# Proteome of Plasmodium falciparum RBX1-HA DiCre blood-stage parasites (DMSO control, 24 h) (rows 1–298 of 3581)

Plasmodium falciparum 3D7 parasites were cultured through the asexual stages in human red blood cells. This line carries a HA-tagged, floxed RBX1 gene. RBX1 is the RING subunit that recruits the ubiquitin-conjugating enzyme to Cullin-RING ligases, and the gene can be deleted when rapamycin activates DiCre. This sample is the DMSO-treated control collected at the 24 h time point, with parasites isolated by saponin lysis of the host cells.

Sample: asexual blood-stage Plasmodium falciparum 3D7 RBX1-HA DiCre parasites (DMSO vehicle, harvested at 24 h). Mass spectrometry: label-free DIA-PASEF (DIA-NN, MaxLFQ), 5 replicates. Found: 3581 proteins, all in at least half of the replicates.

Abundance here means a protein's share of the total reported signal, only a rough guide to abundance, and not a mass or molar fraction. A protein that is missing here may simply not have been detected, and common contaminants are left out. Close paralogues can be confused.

1. PF3D7_1357000 Elongation factor 1-alpha	1.1%
2. OAT Ornithine aminotransferase	0.86%
3. PF3D7_0322000 Peptidyl-prolyl cis-trans isomerase	0.85%
4. PF3D7_1105400 40S ribosomal protein S4	0.79%
5. PF3D7_0617800 Histone H2A	0.78%
6. PF3D7_1105000 Histone H4	0.77%
7. PF3D7_1324900 L-lactate dehydrogenase	0.7%
8. PF3D7_1012400 Hypoxanthine phosphoribosyltransferase	0.67%
9. PF3D7_1309100 60S ribosomal protein L24, putative	0.67%
10. PF3D7_1105100 Histone H2B	0.66%
11. PF3D7_0818900 Heat shock 70 kDa protein	0.64%
12. PF3D7_0917900 Endoplasmic reticulum chaperone BIP	0.61%
13. ALBA1 DNA/RNA-binding protein ALBA1	0.6%
14. ALBA3 Endonuclease ALBA3	0.59%
15. PF3D7_0708400 Heat shock protein 90	0.59%
16. PGK Phosphoglycerate kinase	0.58%
17. PF3D7_0520000 40S ribosomal protein S9, putative	0.58%
18. PF3D7_0618300 60S ribosomal protein L27a, putative	0.58%
19. ENO Enolase	0.58%
20. PF3D7_1462800 Glyceraldehyde-3-phosphate dehydrogenase	0.57%
21. PF3D7_0422400 40S ribosomal protein S19	0.56%
22. PF3D7_1323100 60S ribosomal protein L6, putative	0.56%
23. PF3D7_1126200 40S ribosomal protein S18, putative	0.56%
24. PF3D7_0714000 Histone H2B	0.51%
25. PF3D7_1134000 Heat shock protein 70	0.5%
26. PF3D7_0507100 Large ribosomal subunit protein uL4	0.49%
27. PF3D7_1117700 GTP-binding nuclear protein	0.49%
28. PF3D7_0827900 Protein disulfide-isomerase	0.48%
29. PF3D7_0316800 40S ribosomal protein S15A, putative	0.47%
30. PMT Phosphoethanolamine N-methyltransferase	0.46%
31. PF3D7_0320900 Histone H2A	0.46%
32. 14-3-3I 14-3-3 protein I	0.44%
33. PF3D7_0813900 40S ribosomal protein S16, putative	0.44%
34. PF3D7_1471100 Exported protein 2	0.43%
35. PF3D7_0501200 Parasite-infected erythrocyte surface protein	0.43%
36. PF3D7_0102200 Ring-infected erythrocyte surface antigen	0.43%
37. PF3D7_1370300 Membrane associated histidine-rich protein 1	0.43%
38. PF3D7_1120100 Phosphoglycerate mutase	0.43%
39. PF3D7_1011800 PRE-binding protein	0.42%
40. PF3D7_0626800 Pyruvate kinase	0.42%
41. PF3D7_0710600 60S ribosomal protein L34	0.41%
42. PF3D7_1468700 RNA helicase	0.4%
43. RPS3A Small ribosomal subunit protein eS1	0.39%
44. PF3D7_1465900 40S ribosomal protein S3	0.39%
45. PF3D7_1447000 Small ribosomal subunit protein uS5	0.39%
46. PF3D7_1121600 Exported protein 1	0.39%
47. PF3D7_0517000 60S ribosomal protein L12, putative	0.39%
48. PF3D7_1460700 60S ribosomal protein L27	0.39%
49. PF3D7_1424100 60S ribosomal protein L5, putative	0.38%
50. ALBA4 DNA/RNA-binding protein ALBA4	0.38%
51. PF3D7_0401800 Plasmodium RESA N-terminal domain-containing protein	0.38%
52. PF3D7_1441200 60S ribosomal protein L1, putative	0.37%
53. PF3D7_1342000 40S ribosomal protein S6	0.37%
54. PF3D7_0610400 Histone H3	0.37%
55. PF3D7_1451100 Elongation factor 2	0.36%
56. PF3D7_0925900 Parasitophorous vacuolar protein 5, putative	0.35%
57. PF3D7_1358800 40S ribosomal protein S15	0.35%
58. PF3D7_1352500 Thioredoxin-related protein, putative	0.34%
59. PF3D7_1222300 Endoplasmin, putative	0.34%
60. PF3D7_0702400 Small exported membrane protein 1	0.34%
61. PF3D7_1027800 60S ribosomal protein L3	0.33%
62. ALBA2 DNA/RNA-binding protein ALBA2	0.33%
63. PF3D7_1365900 Ubiquitin-60S ribosomal protein L40	0.33%
64. PMIII Plasmepsin III	0.33%
65. ADA Adenosine deaminase	0.33%
66. FBPA Fructose-bisphosphate aldolase	0.33%
67. PF3D7_1408600 40S ribosomal protein S8	0.33%
68. RPS12 Small ribosomal subunit protein eS12	0.32%
69. PF3D7_0919000 Nucleosome assembly protein	0.32%
70. PF3D7_0519400 40S ribosomal protein S24	0.32%
71. PF3D7_0415900 Ribosomal protein L15	0.31%
72. PF3D7_1104400 Thioredoxin-like mero protein	0.31%
73. PF3D7_0500800 Mature parasite-infected erythrocyte surface antigen	0.3%
74. TPI Triosephosphate isomerase	0.3%
75. PF3D7_1317800 40S ribosomal protein S19	0.3%
76. PF3D7_0719700 40S ribosomal protein S10, putative	0.3%
77. PF3D7_0814000 60S ribosomal protein L13	0.3%
78. PF3D7_0614500 60S ribosomal protein L19	0.29%
79. PF3D7_1144000 40S ribosomal protein S21	0.29%
80. PF3D7_1338200 60S ribosomal protein L6, putative	0.29%
81. PF3D7_0516200 40S ribosomal protein S11	0.29%
82. PF3D7_1004000 60S ribosomal protein L13, putative	0.29%
83. RPS2 Small ribosomal subunit protein uS2	0.29%
84. PF3D7_1456800 H(+)-exporting diphosphatase	0.29%
85. PF3D7_0922200 S-adenosylmethionine synthase	0.29%
86. PF3D7_0813300 Nucleoplasmin-like domain-containing protein	0.28%
87. PF3D7_1426000 60S ribosomal protein L21	0.28%
88. PF3D7_1229400 L-dopachrome isomerase	0.27%
89. PF3D7_1424400 60S ribosomal protein L7a	0.27%
90. NT1 Nucleoside transporter 1	0.27%
91. PF3D7_1203700 Nucleosome assembly protein	0.27%
92. PF3D7_1130200 60S acidic ribosomal protein P0	0.27%
93. ERC Endoplasmic reticulum-resident calcium binding protein	0.27%
94. PF3D7_1351400 Large ribosomal subunit protein uL22	0.27%
95. PF3D7_1414300 60S ribosomal protein L10, putative	0.26%
96. M1AAP Aminopeptidase N	0.26%
97. PF3D7_1431700 60S ribosomal protein L14, putative	0.26%
98. FP2A Falcipain-2a	0.26%
99. PF3D7_1341200 60S ribosomal protein L18a	0.26%
100. PF3D7_1038000.2 Antigen UB05	0.24%
101. PF3D7_1331800 60S ribosomal protein L23, putative	0.23%
102. PF3D7_1010300 Succinate dehydrogenase subunit 4, putative	0.23%
103. PF3D7_1224300 Polyadenylate-binding protein	0.23%
104. PF3D7_0306900 40S ribosomal protein S23, putative	0.23%
105. PF3D7_1103100 60S acidic ribosomal protein P1, putative	0.23%
106. PF3D7_1338300 Elongation factor 1-gamma, putative	0.23%
107. PF3D7_1242700 40S ribosomal protein S17, putative	0.22%
108. P113 Surface protein P113	0.22%
109. PF3D7_0936800 Plasmodium RESA N-terminal domain-containing protein	0.22%
110. PF3D7_0317600 40S ribosomal protein S11, putative	0.22%
111. PF3D7_0619400 Cell division cycle protein 48 homologue, putative	0.22%
112. RPL44 Large ribosomal subunit protein eL42	0.22%, found in 4 of 5
113. PF3D7_0821700 Large ribosomal subunit protein eL22	0.22%
114. PF3D7_1346100 Protein transport protein SEC61 subunit alpha	0.22%
115. PF3D7_0826700 Receptor for activated c kinase	0.21%
116. LAP Leucine aminopeptidase	0.21%
117. PF3D7_1037300 ADP/ATP translocase	0.21%
118. PF3D7_1434800 Mitochondrial acidic protein MAM33, putative	0.21%
119. PF3D7_1006800 Single-strand telomeric DNA-binding protein GBP2, putative	0.21%
120. PF3D7_1142500 60S ribosomal protein L28	0.19%
121. ACT1 Actin-1	0.19%
122. PF3D7_1124900 60S ribosomal protein L35, putative	0.19%
123. PF3D7_0702500 Uncharacterized protein	0.19%
124. PF3D7_1461300 40S ribosomal protein S28e, putative	0.19%
125. PMII Plasmepsin II	0.19%
126. PF3D7_0915400 Probable ATP-dependent 6-phosphofructokinase	0.19%
127. PF10_0084 Tubulin beta chain	0.19%
128. PF3D7_1202900 High mobility group protein B1	0.19%
129. PF3D7_1142600 60S ribosomal protein L35ae, putative	0.18%
130. PF3D7_0217800 40S ribosomal protein S26	0.18%
131. PF3D7_0608700 T-complex protein 1 subunit zeta	0.18%
132. PF3D7_1129100 Parasitophorous vacuolar protein 1	0.18%
133. PF3D7_0424600 Plasmodium RESA N-terminal domain-containing protein	0.18%
134. PF3D7_0617200 Nuclear segregation protein	0.18%
135. PF3D7_1130100 60S ribosomal protein L38	0.17%
136. PMI Plasmepsin I	0.17%
137. AK1 Adenylate kinase 1	0.17%
138. PF3D7_0307200 60S ribosomal protein L7, putative	0.17%
139. PF3D7_0903900 60S ribosomal protein L32	0.17%
140. MAL3P3.19 Large ribosomal subunit protein P2	0.17%
141. PF3D7_1118200 Heat shock protein 90, putative	0.17%
142. PF3D7_1407100 rRNA 2'-O-methyltransferase fibrillarin	0.17%
143. PF3D7_1015600 Heat shock protein 60	0.17%
144. PF3D7_0923900 Polyadenylate-binding protein 2, putative	0.17%
145. pdx1 Pyridoxal 5'-phosphate synthase subunit Pdx1	0.16%
146. PF3D7_1325100 ribose-phosphate diphosphokinase	0.16%
147. GBP130 Glycophorin-binding protein 130	0.16%
148. PF3D7_0525100 Long-chain-fatty-acid--CoA ligase	0.16%
149. PF3D7_0721100 Uncharacterized protein	0.16%
150. PF3D7_1302800 40S ribosomal protein S7	0.16%
151. PF3D7_1027300 Peroxiredoxin	0.16%
152. PF14_0257 Acidic leucine-rich nuclear phosphoprotein 32-related protein	0.16%
153. PF3D7_0523000 Multidrug resistance protein 1	0.16%
154. PF3D7_0817900 High mobility group protein B2	0.16%
155. APP Aminopeptidase P	0.16%
156. PF3D7_0708800 Heat shock protein 110	0.16%
157. PF3D7_1219100 Clathrin heavy chain	0.16%
158. PF3D7_0516900 60S ribosomal protein L2	0.15%
159. PMIV Plasmepsin IV	0.15%
160. PF3D7_0306800 CCT-beta	0.15%
161. PF3D7_1117300 Uncharacterized protein	0.15%
162. PF3D7_1453700 HSP90 co-chaperone p23	0.15%
163. PF3D7_0503300 Serine/arginine-rich splicing factor 12	0.15%
164. PF3D7_1105800 Uncharacterized protein	0.15%
165. PF3D7_1308300 40S ribosomal protein S27	0.15%
166. PF3D7_1437900 HSP40, subfamily A	0.14%
167. PF3D7_1359400 CUGBP Elav-like family member 1	0.14%
168. PF3D7_0823200 RNA-binding protein, putative	0.14%
169. PF3D7_1003500 Small ribosomal subunit protein uS10	0.14%
170. Q8IAM2	0.14%
171. PF3D7_1115600 Peptidyl-prolyl cis-trans isomerase	0.14%
172. ARF1 ADP-ribosylation factor 1	0.14%
173. PF3D7_1428300 Proliferation-associated protein 2g4, putative	0.14%
174. RhopH3 High molecular weight rhoptry protein 3	0.13%
175. PF3D7_1432100 Voltage-dependent anion-selective channel protein, putative	0.13%
176. DPAP1 Dipeptidyl aminopeptidase 1	0.13%
177. PF3D7_1421200 40S ribosomal protein S25	0.13%
178. PF3D7_1002400.2 Transformer-2 protein homolog beta, putative	0.13%
179. PF3D7_1323400 60S ribosomal protein L23	0.13%
180. PF3D7_1232100 60 kDa chaperonin	0.13%
181. PF3D7_1436300 Translocon component PTEX150	0.13%
182. PFE1050w Adenosylhomocysteinase	0.13%
183. PF3D7_0935900 Ring-exported protein 1	0.13%
184. PF3D7_0209800 RNA helicase	0.12%
185. PF3D7_0532100 Early transcribed membrane protein 5	0.12%
186. PF3D7_1033400 Haloacid dehalogenase-like hydrolase	0.12%
187. MSP1 Merozoite surface protein 1	0.12%
188. RhopH2 High molecular weight rhoptry protein 2	0.12%
189. PF3D7_1412300 Nuclear transport factor 2	0.12%
190. PF3D7_0624000 Phosphotransferase	0.12%
191. PF3D7_1206200 Eukaryotic translation initiation factor 3 subunit C	0.12%
192. PF3D7_0627500 Protein DJ-1	0.12%
193. PF3D7_1129900 Major facilitator superfamily-related transporter, putative	0.12%
194. PF3D7_1116800 Heat shock protein 101	0.12%
195. PF3D7_0532300 Plasmodium RESA N-terminal domain-containing protein	0.12%
196. PF3D7_1341300 60S ribosomal protein L18-2, putative	0.11%
197. PF3D7_1460300 60S ribosomal protein L29	0.11%, found in 4 of 5
198. PNP Purine nucleoside phosphorylase	0.11%
199. PF3D7_1109900 60S ribosomal protein L36	0.11%
200. PF3D7_1123900 H/ACA ribonucleoprotein complex subunit 2	0.11%
201. PF3D7_0621800 Nascent polypeptide-associated complex subunit alpha, putative	0.11%
202. TRX1 Thioredoxin 1	0.11%
203. PF3D7_0807300 Ras-related protein Rab-18	0.11%
204. PF3D7_1344200 Endoplasmic reticulum chaperone GRP170	0.11%
205. GAP50 Glideosome-associated protein 50	0.11%
206. PF3D7_0831400 Plasmodium RESA N-terminal domain-containing protein	0.11%
207. PF3D7_1357800 T-complex protein 1 subunit delta	0.11%
208. PF3D7_0608500 Proteasome subunit alpha type-2	0.11%
209. PF3D7_0315100 Eukaryotic translation initiation factor 4E	0.11%
210. PF3D7_0524000 Karyopherin beta	0.11%
211. PF3D7_0913200 Elongation factor 1-beta	0.11%
212. PF3D7_0406100 Vacuolar proton pump subunit B	0.11%
213. PF3D7_1004400 RNA-binding protein, putative	0.11%
214. PF3D7_0935800 Cytoadherence linked asexual protein 9	0.11%
215. PF3D7_1416500 Glutamate dehydrogenase	0.1%
216. PF3D7_0312800 60S ribosomal protein L26, putative	0.1%
217. ATP4 P-type sodium-transporting ATPase4	0.1%
218. PF3D7_0823800 DnaJ protein, putative	0.1%
219. PF3D7_0914700 Major facilitator superfamily-related transporter, putative	0.1%
220. PF3D7_1436000 Glucose-6-phosphate isomerase	0.1%
221. ACT2 Actin-2	0.1%
222. PF3D7_1410400 Rhoptry-associated protein 1	0.1%
223. PF3D7_1237700 TMEM205-like domain-containing protein	0.1%
224. PF3D7_0517300 Serine/arginine-rich splicing factor 1	0.1%
225. PF3D7_1033200 Early transcribed membrane protein 10.2	0.1%
226. PF3D7_0302200 Cytoadherence linked asexual protein 3.2	0.1%
227. PF3D7_0114100 Pfmc-2TM Maurer's cleft two transmembrane protein	0.099%
228. TCTP Translationally-controlled tumor protein homolog	0.098%
229. INO1 Inositol-3-phosphate synthase 1	0.098%
230. PF3D7_0903200 Ras-related protein RAB7	0.098%
231. PF3D7_1473200 DnaJ protein, putative	0.098%
232. PF07_0047 Putative cell division cycle ATPase	0.098%
233. PF3D7_0512600 Ras-related protein Rab-1B	0.097%
234. PF3D7_1019400 60S ribosomal protein L30e, putative	0.097%
235. AQP Aquaglyceroporin	0.097%
236. PF3D7_0320300 T-complex protein 1 subunit epsilon	0.097%
237. PF3D7_1149000 Antigen 332, DBL-like protein	0.096%
238. PF3D7_1130400 26S protease regulatory subunit 6A, putative	0.096%
239. PF3D7_1129000 Spermidine synthase	0.096%
240. PF3D7_0316600 Formate-nitrite transporter	0.095%
241. TRX2 Thioredoxin 2	0.093%
242. PF3D7_0501300 Skeleton-binding protein 1	0.093%
243. PF3D7_0721600 40S ribosomal protein S5, putative	0.091%
244. PF3D7_1226300 Haloacid dehalogenase-like hydrolase, putative	0.091%
245. PF3D7_0716800 Eukaryotic translation initiation factor 3 subunit I	0.091%
246. PF3D7_1124700 GrpE protein homolog	0.091%
247. PF3D7_0108000 Proteasome subunit beta	0.091%
248. PF3D7_1404900 Uncharacterized protein	0.09%
249. PF3D7_0810800 Hydroxymethyldihydropterin pyrophosphokinase-dihydropteroate synthase	0.09%
250. Q8IL80	0.089%
251. PF3D7_1403900 Serine/threonine protein phosphatase CPPED1, putative	0.088%
252. PF3D7_0803800 Proteasome subunit beta	0.088%
253. PF3D7_1330800 RNA-binding protein, putative	0.087%
254. PF3D7_0108500 ELM2 domain-containing protein	0.087%
255. PF3D7_1204300 Eukaryotic translation initiation factor 5A	0.086%
256. PF3D7_0517700 Eukaryotic translation initiation factor 3 subunit B	0.086%
257. PF3D7_0527500 Hsc70-interacting protein	0.086%
258. PF3D7_1007900 Eukaryotic translation initiation factor 3 subunit D	0.085%
259. PF3D7_1444300 1-acyl-sn-glycerol-3-phosphate acyltransferase, putative	0.085%
260. Pfn Profilin	0.084%
261. PF3D7_1439800 Vesicle-associated membrane protein, putative	0.084%
262. PF3D7_1134100 protein disulfide-isomerase	0.083%
263. PF3D7_1357900 Pyrroline-5-carboxylate reductase, putative	0.082%
264. PF3D7_0319600 Elongation factor 1-delta, putative	0.082%
265. HOP Hsp70-Hsp90 organising protein	0.082%
266. PF3D7_1323200 V-type proton ATPase subunit G, putative	0.081%
267. PF3D7_1304500 Small heat shock protein, putative	0.081%
268. PF3D7_0815600 Eukaryotic translation initiation factor 3 subunit G	0.081%
269. PF3D7_0629200 DnaJ protein, putative	0.08%
270. PF3D7_1118500 Nucleolar protein 56	0.08%
271. PF3D7_0528200 Eukaryotic translation initiation factor 3 subunit E	0.08%
272. PF3D7_1419700 eIF3h C-terminal domain-containing protein	0.08%
273. PF3D7_1229500 T-complex protein 1 subunit gamma	0.079%
274. PCNA1 Proliferating cell nuclear antigen 1	0.079%
275. PF3D7_1445900 RNA helicase	0.079%
276. PF3D7_0831700 Heat shock 70 kDa protein	0.079%
277. PTP7 EMP1 trafficking protein-7	0.078%
278. SHMT Serine hydroxymethyltransferase	0.078%
279. PF3D7_1201000 Plasmodium RESA N-terminal domain-containing protein	0.078%
280. PF3D7_1239700 ATP-dependent zinc metalloprotease FTSH 1	0.078%
281. HT1 Hexose transporter 1	0.078%
282. PF3D7_0824400 Nucleoside transporter 2	0.077%
283. FLN Falcilysin	0.077%
284. PF3D7_1108700 DnaJ homolog subfamily C member 16	0.077%
285. PF3D7_1124600 ethanolamine kinase	0.077%
286. vapA V-type proton ATPase catalytic subunit A	0.076%
287. PF11_0207 Uncharacterized protein PF3D7_1120000	0.076%
288. PF3D7_1246800 Signal recognition particle receptor subunit beta	0.076%
289. PF3D7_0214000 T-complex protein 1 subunit theta	0.076%
290. PF3D7_1212700 Eukaryotic translation initiation factor 3 subunit A	0.075%
291. PF3D7_0310600.1 Eukaryotic translation initiation factor 3 subunit K	0.074%
292. PF3D7_1212000 Glutathione peroxidase	0.074%
293. CRT Chloroquine resistance transporter	0.073%
294. GR Glutathione reductase	0.073%
295. M18AAP Aspartyl aminopeptidase	0.073%
296. PF3D7_0722400 Obg-like ATPase 1	0.073%
297. PF3D7_1350100 Lysine--tRNA ligase	0.073%
298. PF3D7_0936000 Ring-exported protein 2	0.073%

Translation machinery, histones, chaperones (HSP70, HSP90, BiP) and glycolytic enzymes dominate the most abundant proteins, together with the ALBA nucleic-acid-binding proteins. Exported proteins such as EXP2, MAHRP1 and RESA reflect the parasite's remodelling of its host cell. Only parasite sequences were searched.